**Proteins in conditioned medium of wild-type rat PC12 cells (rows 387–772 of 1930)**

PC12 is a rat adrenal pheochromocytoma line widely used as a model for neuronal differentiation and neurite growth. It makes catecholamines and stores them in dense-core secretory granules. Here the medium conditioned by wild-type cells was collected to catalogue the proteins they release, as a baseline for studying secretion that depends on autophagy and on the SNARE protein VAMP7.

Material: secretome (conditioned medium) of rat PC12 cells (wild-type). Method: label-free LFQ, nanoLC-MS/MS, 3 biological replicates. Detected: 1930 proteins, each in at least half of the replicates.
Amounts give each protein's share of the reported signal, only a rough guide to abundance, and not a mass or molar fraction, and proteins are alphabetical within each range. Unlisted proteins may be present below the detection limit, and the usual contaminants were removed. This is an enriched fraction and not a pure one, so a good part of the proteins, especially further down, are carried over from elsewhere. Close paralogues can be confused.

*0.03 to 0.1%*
gene_name,protein_name,usual_location
Adk,Adenosine kinase,nucleus
Anp32e,Acidic leucine-rich nuclear phosphoprotein 32 family member E,cytoplasm and nucleus
Ap1m1,AP-1 complex subunit mu-1,cytoplasmic vesicle and clathrin-coated vesicle membrane
Capza1,F-actin-capping protein subunit alpha-1,cytoplasm and cytoskeleton
Cpq,Carboxypeptidase Q,endoplasmic reticulum and Golgi
Csnk2a1,Casein kinase II subunit alpha,nucleus
Ehd1,EH domain-containing protein 1,recycling endosome membrane and early endosome membrane
Eif3e,Eukaryotic translation initiation factor 3 subunit E,cytoplasm and nucleus
Fen1,Flap endonuclease 1,nucleus and nucleolus
Map2k1,Dual specificity mitogen-activated protein kinase kinase 1,cytoplasm and cytoskeleton
Me1,NADP-dependent malic enzyme,cytoplasm
Mycn,N-myc proto-oncogene protein,nucleus
Myl6,Myosin light polypeptide 6,
Myo1d,Unconventional myosin-Id,cytoplasm and perikaryon
Nme1,Nucleoside diphosphate kinase A,cytoplasm and nucleus
Pcmt1,Protein-L-isoaspartate(D-aspartate) O-methyltransferase,cytoplasm and cytosol
Pdcd6ip,Programmed cell death 6-interacting protein,cytoplasm and cytosol
Ppp1ca,Serine/threonine-protein phosphatase PP1-alpha catalytic subunit,cytoplasm and nucleus
Prdx5,"Peroxiredoxin-5, mitochondrial",mitochondrion and cytoplasm
Psma5,Proteasome subunit alpha type-5,cytoplasm and nucleus
Ptbp1,Polypyrimidine tract-binding protein 1,nucleus
Pura,Transcriptional activator protein Pur-alpha,nucleus
Rab8a,Ras-related protein Rab-8A,cell membrane and Golgi
Rap1b,Ras-related protein Rap-1b,cell membrane and cytoplasm
Ruvbl1,RuvB-like 1,nucleus and nucleoplasm
Septin8,Septin-8,cytoplasm and cytoskeleton
Ssb,Lupus La protein homolog,nucleus
Twf1,Twinfilin-1,cytoplasm and cytoskeleton
Usp7,Ubiquitin carboxyl-terminal hydrolase 7,nucleus and cytoplasm
Xpnpep1,Xaa-Pro aminopeptidase 1,cytoplasm

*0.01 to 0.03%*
gene,description,usual_location
A1m,Alpha-1-macroglobulin,secreted
Abcb1,ATP-dependent translocase ABCB1,cell membrane and apical cell membrane
Abcc1,Multidrug resistance-associated protein 1,cell membrane and basolateral cell membrane
Acaa2,"3-ketoacyl-CoA thiolase, mitochondrial",mitochondrion
Acat1,"Acetyl-CoA acetyltransferase, mitochondrial",mitochondrion
Ace,Angiotensin-converting enzyme,cell membrane and cytoplasm
Acp1,Low molecular weight phosphotyrosine protein phosphatase,cytoplasm
Actr1a,Alpha-centractin,cytoplasm and cytoskeleton
Add1,Alpha-adducin,cytoplasm and cytoskeleton
Add3,Gamma-adducin,cytoplasm and cytoskeleton
Adgrl2,Adhesion G protein-coupled receptor L2,postsynaptic cell membrane
Adh5,Alcohol dehydrogenase class-3,cytoplasm
Adi1,Acireductone dioxygenase,cytoplasm and nucleus
Afdn,Afadin,cell junction and adherens junction
Aga,N(4)-(Beta-N-acetylglucosaminyl)-L-asparaginase,lysosome
Ago2,Protein argonaute-2,cytoplasm and p-body
Ahcyl1,S-adenosylhomocysteine hydrolase-like protein 1,endoplasmic reticulum and cytoplasm
Aifm1,"Apoptosis-inducing factor 1, mitochondrial",mitochondrion and cytoplasm
Akr1a1,Aldo-keto reductase family 1 member A1,cytoplasm and cytosol
Aldh7a1,Alpha-aminoadipic semialdehyde dehydrogenase,cytoplasm and cytosol
Aldoc,Fructose-bisphosphate aldolase C,
Anp32b,Acidic leucine-rich nuclear phosphoprotein 32 family member B,nucleus
Anxa5,Annexin A5,
Anxa6,Annexin A6,cytoplasm and melanosome
Ap2m1,AP-2 complex subunit mu,cell membrane and membrane
Ap2s1,AP-2 complex subunit sigma,cell membrane and membrane
Arf6,ADP-ribosylation factor 6,cytoplasm and cytosol
Arl3,ADP-ribosylation factor-like protein 3,Golgi and cytoplasm
Arl8b,ADP-ribosylation factor-like protein 8B,late endosome membrane and lysosome
Arpc1a,Actin-related protein 2/3 complex subunit 1A,cytoplasm and cytoskeleton
Arpc5,Actin-related protein 2/3 complex subunit 5,cytoplasm and cytoskeleton
Arrb1,Beta-arrestin-1,cytoplasm and nucleus
Asrgl1,Isoaspartyl peptidase/L-asparaginase,cytoplasm
Atp1b3,Sodium/potassium-transporting ATPase subunit beta-3,apical cell membrane and basolateral cell membrane
Atp2b1,Plasma membrane calcium-transporting ATPase 1,cell membrane and basolateral cell membrane
Atp5f1a,"ATP synthase F(1) complex subunit alpha, mitochondrial",mitochondrion and cell membrane
Atp5f1b,"ATP synthase F(1) complex catalytic subunit beta, mitochondrial",mitochondrion
Atp6v0a1,V-type proton ATPase 116 kDa subunit a 1,cytoplasmic vesicle and clathrin-coated vesicle membrane
Atp6v1c1,V-type proton ATPase subunit C 1,cytoplasmic vesicle and secretory vesicle
Atp6v1e1,V-type proton ATPase subunit E 1,apical cell membrane and cytoplasmic vesicle
Atxn10,Ataxin-10,cytoplasm and perinuclear region
Blvra,Biliverdin reductase A,cytoplasm and cytosol
Bpnt1,"3'(2'),5'-bisphosphate nucleotidase 1",
Cacna2d1,Voltage-dependent calcium channel subunit alpha-2/delta-1,membrane and cell membrane
Cadps,Calcium-dependent secretion activator 1,synapse and cytoplasmic vesicle
Cant1,Soluble calcium-activated nucleotidase 1,endoplasmic reticulum and Golgi
Canx,Calnexin,endoplasmic reticulum and mitochondrion
Capns1,Calpain small subunit 1,cytoplasm and cell membrane
Capza2,F-actin-capping protein subunit alpha-2,
Capzb,F-actin-capping protein subunit beta,cytoplasm and cytoskeleton
Carhsp1,Calcium-regulated heat stable protein 1,cytoplasm and p-body
Cast,Calpastatin,
Cd47,Leukocyte surface antigen CD47,cell membrane
Cd9,CD9 antigen,cell membrane and membrane
Cdc37,Hsp90 co-chaperone Cdc37,cytoplasm
Cdc42,Cell division control protein 42 homolog,cell membrane and midbody
Cdk18,Cyclin-dependent kinase 18,
Cdv3,Protein CDV3 homolog,cytoplasm
Chordc1,Cysteine and histidine-rich domain-containing protein 1,
Ckb,Creatine kinase B-type,cytoplasm and cytosol
Clip1,CAP-Gly domain-containing linker protein 1,cytoplasm and cytoskeleton
Clip2,CAP-Gly domain-containing linker protein 2,cytoplasm and cytoskeleton
Clstn3,Calsyntenin-3,postsynaptic cell membrane and endoplasmic reticulum
Cmpk1,UMP-CMP kinase,nucleus and cytoplasm
Comt,Catechol O-methyltransferase,cytoplasm and cell membrane
Copg1,Coatomer subunit gamma-1,cytoplasm and cytosol
Cops2,COP9 signalosome complex subunit 2,cytoplasm and nucleus
Coro1b,Coronin-1B,cytoplasm and cytoskeleton
Coro7,Coronin-7,Golgi and cytoplasmic vesicle
Cotl1,Coactosin-like protein,cytoplasm and cytoskeleton
Cpz,Carboxypeptidase Z,secreted and extracellular space
Crk,Adapter molecule crk,cytoplasm and cell membrane
Crkl,Crk-like protein,
Crnkl1,Crooked neck-like protein 1,nucleus
Cryl1,Lambda-crystallin homolog,cytoplasm
Ctps2,CTP synthase 2,
Cttn,Src substrate cortactin,cytoplasm and cytoskeleton
Cul3,Cullin-3,nucleus and Golgi
Cul5,Cullin-5,nucleus
Dbnl,Drebrin-like protein,cytoplasm and cytoskeleton
Dcps,m7GpppX diphosphatase,cytoplasm and nucleus
Dctn1,Dynactin subunit 1,cytoplasm and cytoskeleton
Dctn2,Dynactin subunit 2,cytoplasm and cytoskeleton
Ddah2,Putative hydrolase DDAH2,cytoplasm and mitochondrion
Dek,Protein DEK,nucleus
Dlg1,Disks large homolog 1,cell membrane and basolateral cell membrane
Dnaja2,DnaJ homolog subfamily A member 2,membrane
Dnm2,Dynamin-2,cytoplasm and cytoskeleton
Dpysl5,Dihydropyrimidinase-related protein 5,cytoplasm
Dync1i2,Cytoplasmic dynein 1 intermediate chain 2,cytoplasm and cytoskeleton
Dync1li1,Cytoplasmic dynein 1 light intermediate chain 1,cytoplasm and chromosome
Dync1li2,Cytoplasmic dynein 1 light intermediate chain 2,cytoplasm and cytoskeleton
Dynlrb1,Dynein light chain roadblock-type 1,cytoplasm and cytoskeleton
Echdc1,Ethylmalonyl-CoA decarboxylase,cytoplasm and cytosol
Eif1a,Eukaryotic translation initiation factor 1A,cytoplasm
Eif3g,Eukaryotic translation initiation factor 3 subunit G,cytoplasm and nucleus
Eif3h,Eukaryotic translation initiation factor 3 subunit H,cytoplasm
Eif3j,Eukaryotic translation initiation factor 3 subunit J,cytoplasm
Eif4a3,Eukaryotic initiation factor 4A-III,nucleus and cytoplasm
Eif4e,Eukaryotic translation initiation factor 4E,cytoplasm and p-body
Eif5,Eukaryotic translation initiation factor 5,cytoplasm
Eif5b,Eukaryotic translation initiation factor 5B,cytoplasm
Eif6,Eukaryotic translation initiation factor 6,cytoplasm and nucleus
Epb41l1,Band 4.1-like protein 1,cytoplasm and cytoskeleton
Ero1a,ERO1-like protein alpha,endoplasmic reticulum and Golgi
Esyt1,Extended synaptotagmin-1,endoplasmic reticulum and cell membrane
Farsa,Phenylalanine--tRNA ligase alpha subunit,cytoplasm
Fbl,rRNA 2'-O-methyltransferase fibrillarin,nucleus and nucleolus
Fh,"Fumarate hydratase, mitochondrial",mitochondrion and cytoplasm
Fkbp4,Peptidyl-prolyl cis-trans isomerase FKBP4,cytoplasm and cytosol
Flot1,Flotillin-1,cell membrane and endosome
Fn1,Fibronectin,secreted and extracellular space
Fxr1,RNA-binding protein FXR1,cytoplasm and cytoplasmic ribonucleoprotein granule
Gclc,Glutamate--cysteine ligase catalytic subunit,
Glrx3,Glutaredoxin-3,cytoplasm and cytosol
Gmps,GMP synthase [glutamine-hydrolyzing],cytoplasm and cytosol
Gnas,Guanine nucleotide-binding protein G(s) subunit alpha isoforms XLas,cell membrane and apical cell membrane
Gnb2/Gnb4,Guanine nucleotide-binding protein G(I)/G(S)/G(T) subunit beta-2,cytoplasm and perinuclear region
Gpc1,Glypican-1,cell membrane and endosome
Gps1,COP9 signalosome complex subunit 1,cytoplasm and nucleus
Grb2,Growth factor receptor-bound protein 2,nucleus and cytoplasm
Gstm2,Glutathione S-transferase Mu 2,cytoplasm
Gtf2f1,General transcription factor IIF subunit 1,nucleus
H2az1,Histone H2A.Z,nucleus and chromosome
Hagh,"Hydroxyacylglutathione hydrolase, mitochondrial",mitochondrion and cytoplasm
Hdac1,Histone deacetylase 1,nucleus
Hexb,Beta-hexosaminidase subunit beta,lysosome and cytoplasmic vesicle
Hk1,Hexokinase-1,mitochondrion and cytoplasm
Hmgn5,High mobility group nucleosome-binding domain-containing protein 5,nucleus
Hnrnpf,Heterogeneous nuclear ribonucleoprotein F,nucleus and nucleoplasm
Hnrnpm,Heterogeneous nuclear ribonucleoprotein M,nucleus
Hp1bp3,Heterochromatin protein 1-binding protein 3,nucleus and chromosome
Hspa13,Heat shock 70 kDa protein 13,microsome and endoplasmic reticulum
Hspa1b/Hspa1a,Heat shock 70 kDa protein 1B,cytoplasm and cytoskeleton
Hspb1,Heat shock protein beta-1,cytoplasm and nucleus
Hspe1,"10 kDa heat shock protein, mitochondrial",mitochondrion
Hsph1,Heat shock protein 105 kDa,cytoplasm
Htt,Huntingtin,cytoplasm and nucleus
Iah1,Isoamyl acetate-hydrolyzing esterase 1 homolog,
Ilf2,Interleukin enhancer-binding factor 2,nucleus and nucleolus
Impa1,Inositol monophosphatase 1,cytoplasm
Impdh2,Inosine-5'-monophosphate dehydrogenase 2,cytoplasm and nucleus
Itpa,Inosine triphosphate pyrophosphatase,cytoplasm
Klc1,Kinesin light chain 1,cell projection and growth cone
Lancl1,Glutathione S-transferase LANCL1,cytoplasm and cell membrane
Lima1,LIM domain and actin-binding protein 1,cytoplasm and cell junction
Lin7a,Protein lin-7 homolog A,cell membrane and basolateral cell membrane
Lman1,Protein ERGIC-53,endoplasmic reticulum and Golgi
Lmnb1,Lamin-B1,nucleus
Lsr,Lipolysis-stimulated lipoprotein receptor,cell membrane and cell junction
Map1lc3b,Microtubule-associated protein 1 light chain 3 beta,cytoplasmic vesicle and autophagosome membrane
Mapk1,Mitogen-activated protein kinase 1,cytoplasm and cytoskeleton
Mapre1,Microtubule-associated protein RP/EB family member 1,cytoplasm and cytoskeleton
Mapt,Microtubule-associated protein tau,cytoplasm and cytosol
Mat2a,S-adenosylmethionine synthase isoform type-2,
Mecp2,Methyl-CpG-binding protein 2,nucleus
Minpp1,Multiple inositol polyphosphate phosphatase 1,endoplasmic reticulum and secreted
Mpp2,MAGUK p55 subfamily member 2,cell projection and dendrite
Mri1,Methylthioribose-1-phosphate isomerase,cytoplasm and nucleus
Mvd,Diphosphomevalonate decarboxylase,cytoplasm
Mybbp1a,Myb-binding protein 1A,nucleus and nucleolus
Myg1,MYG1 exonuclease,nucleus and nucleoplasm
Myo5a,Unconventional myosin-Va,
Nap1l1,Nucleosome assembly protein 1-like 1,nucleus and melanosome
Naxe,NAD(P)H-hydrate epimerase,mitochondrion and secreted
Nckap1,Nck-associated protein 1,cell membrane and cell projection
Ndrg2,Protein NDRG2,cytoplasm and perinuclear region
Nit2,Omega-amidase NIT2,cytoplasm
Nmt1,Glycylpeptide N-tetradecanoyltransferase 1,cytoplasm and cytosol
Nolc1,Nucleolar and coiled-body phosphoprotein 1,cytoplasm and nucleus
Nono,Non-POU domain-containing octamer-binding protein,nucleus and nucleolus
Nop58,Nucleolar protein 58,nucleus and nucleolus
Nploc4,Nuclear protein localization protein 4 homolog,cytoplasm and cytosol
Nras,GTPase NRas,cell membrane and Golgi
Nrdc,Nardilysin,mitochondrion and cell projection
Nrxn1,Neurexin-1,presynaptic cell membrane
Nt5c3b,7-methylguanosine phosphate-specific 5'-nucleotidase,cytoplasm
Ntn1,Netrin-1,secreted and cytoplasm
Nudc,Nuclear migration protein nudC,cytoplasm and cytoskeleton
Nup85,Nuclear pore complex protein Nup85,nucleus and nuclear pore complex
Ogt,UDP-N-acetylglucosamine--peptide N-acetylglucosaminyltransferase 110 kDa subunit,cytoplasm and nucleus
Ola1,Obg-like ATPase 1,cytoplasm and nucleus
Osgep,tRNA N6-adenosine threonylcarbamoyltransferase,cytoplasm and nucleus
P80349,Fuctinin-3,cytoplasm
Pacsin1,Protein kinase C and casein kinase substrate in neurons protein 1,cytoplasm and cell projection
Pacsin2,Protein kinase C and casein kinase substrate in neurons 2 protein,cytoplasm and cytoskeleton
Pak2,Serine/threonine-protein kinase PAK 2,cytoplasm and nucleus
Pam,Peptidylglycine alpha-amidating monooxygenase,cytoplasmic vesicle and secretory vesicle membrane
Parp1,Poly [ADP-ribose] polymerase 1,chromosome and nucleus
Pcna,Proliferating cell nuclear antigen,nucleus
Pdap1,28 kDa heat- and acid-stable phosphoprotein,
Pdcd4,Programmed cell death protein 4,nucleus and cytoplasm
Pdia4,Protein disulfide-isomerase A4,endoplasmic reticulum and melanosome
Pdlim1,PDZ and LIM domain protein 1,cytoplasm and cytoskeleton
Pdlim5,PDZ and LIM domain protein 5,postsynaptic density and presynapse
Pdxk,Pyridoxal kinase,cytoplasm and cytosol
Pdxp,Chronophin,cytoplasm and cytosol
Pepd,Xaa-Pro dipeptidase,
Pgf,Placenta growth factor,secreted
Pir,Pirin,nucleus and cytoplasm
Pitpna,Phosphatidylinositol transfer protein alpha isoform,cytoplasm and nucleus
Plaa,Phospholipase A-2-activating protein,nucleus and cytoplasm
Plcb3,"1-phosphatidylinositol 4,5-bisphosphate phosphodiesterase beta-3",cytoplasm and membrane
Plcb4,"1-phosphatidylinositol 4,5-bisphosphate phosphodiesterase beta-4",cell membrane
Plod1,"Procollagen-lysine,2-oxoglutarate 5-dioxygenase 1",rough endoplasmic reticulum membrane
Pls3,Plastin-3,cytoplasm
Ppm1a,Protein phosphatase 1A,nucleus and cytoplasm
Ppm1f,Protein phosphatase 1F,
Ppm1g,Protein phosphatase 1G,cytoplasm and membrane
Ppme1,Protein phosphatase methylesterase 1,
Ppp1r7,Protein phosphatase 1 regulatory subunit 7,nucleus
Ppp2r1b,Serine/threonine-protein phosphatase 2A 65 kDa regulatory subunit A beta isoform,
Ppp3ca,Protein phosphatase 3 catalytic subunit alpha,cytoplasm and cell membrane
Ppp5c,Serine/threonine-protein phosphatase 5,nucleus and cytoplasm
Prep,Prolyl endopeptidase,cytoplasm
Prkar1a,cAMP-dependent protein kinase type I-alpha regulatory subunit,cell membrane
Prkar2a,cAMP-dependent protein kinase type II-alpha regulatory subunit,cytoplasm and cell membrane
Prnp,Major prion protein,cell membrane and Golgi
Prps2,Ribose-phosphate pyrophosphokinase 2,
Psip1,PC4 and SFRS1-interacting protein,nucleus
Psmb2,Proteasome subunit beta type-2,cytoplasm and nucleus
Psmb3,Proteasome subunit beta type-3,cytoplasm and nucleus
Psmb4,Proteasome subunit beta type-4,cytoplasm and nucleus
Psmb5,Proteasome subunit beta type-5,cytoplasm and nucleus
Psmb7,Proteasome subunit beta type-7,cytoplasm and nucleus
Psmc1,26S proteasome regulatory subunit 4,cytoplasm and nucleus
Psmc3,26S proteasome regulatory subunit 6A,cytoplasm and nucleus
Psmc4,26S proteasome regulatory subunit 6B,cytoplasm and nucleus
Psmc5,26S proteasome regulatory subunit 8,cytoplasm and nucleus
Psmd1,26S proteasome non-ATPase regulatory subunit 1,
Psmd11,26S proteasome non-ATPase regulatory subunit 11,nucleus and cytoplasm
Psmd13,26S proteasome non-ATPase regulatory subunit 13,
Pspc1,Paraspeckle component 1,nucleus and nucleolus
Ptges3,Prostaglandin E synthase 3,cytoplasm
Ptgfrn,Prostaglandin F2 receptor negative regulator,endoplasmic reticulum and Golgi
Ptgr2,Prostaglandin reductase 2,cytoplasm
Ptpn11,Tyrosine-protein phosphatase non-receptor type 11,cytoplasm
Ptprf,Receptor-type tyrosine-protein phosphatase F,membrane
Puf60,Poly(U)-binding-splicing factor PUF60,nucleus
Purb,Transcriptional regulator protein Pur-beta,nucleus
Pycr3,Pyrroline-5-carboxylate reductase 3,cytoplasm
Qars1,Glutamine--tRNA ligase,cytoplasm and cytosol
Rab14,Ras-related protein Rab-14,recycling endosome and early endosome membrane
Rab1A,Ras-related protein Rab-1A,Golgi and endoplasmic reticulum
Rab21,Ras-related protein Rab-21,endoplasmic reticulum and Golgi
Rab2a,Ras-related protein Rab-2A,endoplasmic reticulum and melanosome
Rab3c,Ras-related protein Rab-3C,cell membrane
Rab5a,Ras-related protein Rab-5A,cell membrane and early endosome membrane
Rab7a,Ras-related protein Rab-7a,cytoplasmic vesicle and phagosome membrane
Rad23b,UV excision repair protein RAD23 homolog B,nucleus and cytoplasm
Rbm3,RNA-binding protein 3,nucleus and cytoplasm
Rbm8a,RNA-binding protein 8A,nucleus and cytoplasm
Ripor2,Rho family-interacting cell polarization regulator 2,cytoplasm and cytoskeleton
Rnmt,mRNA cap guanine-N(7) methyltransferase,nucleus
Rpl10,Large ribosomal subunit protein uL16,cytoplasm
Rpl10a,Large ribosomal subunit protein uL1,cytoplasm
Rpl11,Large ribosomal subunit protein uL5,nucleus and nucleolus
Rpl12,Large ribosomal subunit protein uL11,cytoplasm
Rpl13,Large ribosomal subunit protein eL13,cytoplasm
Rpl13a,Large ribosomal subunit protein uL13,cytoplasm
Rpl14,Large ribosomal subunit protein eL14,cytoplasm
Rpl15,Large ribosomal subunit protein eL15,cytoplasm
Rpl18a,Large ribosomal subunit protein eL20,cytoplasm
Rpl19,Large ribosomal subunit protein eL19,cytoplasm
Rpl21,Large ribosomal subunit protein eL21,cytoplasm and cytosol
Rpl23,Large ribosomal subunit protein uL14,cytoplasm
Rpl23a,Large ribosomal subunit protein uL23,cytoplasm and nucleus
Rpl24,Large ribosomal subunit protein eL24,cytoplasm
Rpl27,Large ribosomal subunit protein eL27,cytoplasm and cytosol
Rpl27a,Large ribosomal subunit protein uL15,cytoplasm
Rpl6,Large ribosomal subunit protein eL6,cytoplasm and cytosol
Rpl8,Large ribosomal subunit protein uL2,cytoplasm
Rpl9,Large ribosomal subunit protein uL6,cytoplasm
Rplp0,Large ribosomal subunit protein uL10,nucleus and cytoplasm
Rps12,Small ribosomal subunit protein eS12,nucleus and nucleolus
Rps13,Small ribosomal subunit protein uS15,cytoplasm and nucleus
Rps18,Small ribosomal subunit protein uS13,cytoplasm
Rps21,Small ribosomal subunit protein eS21,cytoplasm and cytosol
Rps23,Small ribosomal subunit protein uS12,cytoplasm and cytosol
Rps27,Small ribosomal subunit protein eS27,cytoplasm and nucleus
Rps28,Small ribosomal subunit protein eS28,cytoplasm and cytosol
Rps7,Small ribosomal subunit protein eS7,cytoplasm and cytoskeleton
Sae1,SUMO-activating enzyme subunit 1,nucleus
Scn3b,Sodium channel regulatory subunit beta-3,cell membrane
Sec31a,Protein transport protein Sec31A,cytoplasm and cytoplasmic vesicle
Septin9,Septin-9,cytoplasm and cytoskeleton
Serbp1,SERPINE1 mRNA-binding protein 1,cytoplasm and nucleus
Serpini1,Neuroserpin,secreted and cytoplasmic vesicle
Skic8,Superkiller complex protein 8,nucleus and cytoplasm
Slc29a1,Equilibrative nucleoside transporter 1,basolateral cell membrane and apical cell membrane
Slc7a5,Large neutral amino acids transporter small subunit 1,apical cell membrane and cell membrane
Smu1,WD40 repeat-containing protein SMU1,cytoplasm and nucleus
Snap91,Clathrin coat assembly protein AP180,cell membrane and membrane
Snx1,Sorting nexin-1,endosome membrane and Golgi
Snx27,Sorting nexin-27,early endosome membrane and cytoplasm
Spr,Sepiapterin reductase,cytoplasm
Sptbn2,"Spectrin beta chain, non-erythrocytic 2",cytoplasm and cytoskeleton
Srsf2,Serine/arginine-rich splicing factor 2,nucleus
Srsf5,Serine/arginine-rich splicing factor 5,nucleus
Ssrp1,FACT complex subunit SSRP1,nucleus and chromosome
Strap,Serine-threonine kinase receptor-associated protein,cytoplasm and nucleus
Stx1a,Syntaxin-1A,cytoplasmic vesicle and secretory vesicle
Sugt1,Protein SGT1 homolog,cytoplasm and nucleus
Syn2,Synapsin-2,synapse
Sytl4,Synaptotagmin-like protein 4,membrane and cytoplasmic vesicle
Tagln3,Transgelin-3,
Tars1,"Threonine--tRNA ligase 1, cytoplasmic",cytoplasm
Tcea1,Transcription elongation factor A protein 1,nucleus
Tfrc,Transferrin receptor protein 1,cell membrane and melanosome
Tgfb1,Transforming growth factor beta-1 proprotein,secreted and extracellular space
Thrap3,Thyroid hormone receptor-associated protein 3,nucleus and nucleoplasm
Tollip,Toll-interacting protein,cytoplasm and endosome
Top1,DNA topoisomerase 1,nucleus and nucleolus
Tpd52l2,Tumor protein D54,
Tpp1,Tripeptidyl-peptidase 1,lysosome and melanosome
Tsnax,Translin-associated protein X,cytoplasm and perinuclear region
Tub,Tubby protein homolog,cytoplasm and nucleus
Uba5,Ubiquitin-like modifier-activating enzyme 5,cytoplasm and nucleus
Ube2d2,Ubiquitin-conjugating enzyme E2 D2,
Ube2i,SUMO-conjugating enzyme UBC9,nucleus and cytoplasm
Ubqln1,Ubiquilin-1,nucleus and cytoplasm
Ufd1,Ubiquitin recognition factor in ER-associated degradation protein 1,nucleus and cytoplasm
Uso1,General vesicular transport factor p115,cytoplasm and cytosol
Vapa,Vesicle-associated membrane protein-associated protein A,endoplasmic reticulum and cell membrane
Vdac1,Non-selective voltage-gated ion channel VDAC1,mitochondrion and cell membrane
Vegfa,Vascular endothelial growth factor A,secreted
Vps29,Vacuolar protein sorting-associated protein 29,cytoplasm and membrane
Vps45,Vacuolar protein sorting-associated protein 45,Golgi and endosome membrane
Wbp2,WW domain-binding protein 2,cytoplasm and nucleus
Yars1,"Tyrosine--tRNA ligase, cytoplasmic",cytoplasm and nucleus
Yes1,Tyrosine-protein kinase Yes,cell membrane and cytoplasm

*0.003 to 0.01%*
symbol,protein,usual_location
Arfip1,Arfaptin-1,Golgi
Ccdc22,Coiled-coil domain-containing protein 22,endosome and cytoplasm
Cltb,Clathrin light chain B,cytoplasmic vesicle membrane and membrane
Cnrip1,CB1 cannabinoid receptor-interacting protein 1,
Cops3,COP9 signalosome complex subunit 3,cytoplasm and nucleus
Epdr1,Mammalian ependymin-related protein 1,lysosome and secreted
Ephx1,Epoxide hydrolase 1,microsome membrane and endoplasmic reticulum
Glg1,Golgi apparatus protein 1,Golgi and cytoplasm
Hdgfl2,Hepatoma-derived growth factor-related protein 2,nucleus and cytoplasm
Il4r,Interleukin-4 receptor subunit alpha,cell membrane and secreted
Lasp1,LIM and SH3 domain protein 1,cytoplasm and cell cortex
Mat2b,Methionine adenosyltransferase 2 subunit beta,
Negr1,Neuronal growth regulator 1,cell membrane
Pitpnb,Phosphatidylinositol transfer protein beta isoform,Golgi and endoplasmic reticulum
Psmb6,Proteasome subunit beta type-6,cytoplasm and nucleus
Ptma,Prothymosin alpha,nucleus
Ptpn23,Tyrosine-protein phosphatase non-receptor type 23,nucleus and cytoplasm
Rab10,Ras-related protein Rab-10,cytoplasmic vesicle membrane and Golgi
Rpl28,Large ribosomal subunit protein eL28,cytoplasm
Rps10,Small ribosomal subunit protein eS10,cytoplasm and nucleus
Rps19,Small ribosomal subunit protein eS19,cytoplasm and nucleus
Sec13,Protein SEC13 homolog,cytoplasmic vesicle and copii-coated vesicle membrane
Sema5a,Semaphorin-5A,membrane
Slc16a3,Monocarboxylate transporter 4,cell membrane and basolateral cell membrane
Snap25,Synaptosomal-associated protein 25,cytoplasm and perinuclear region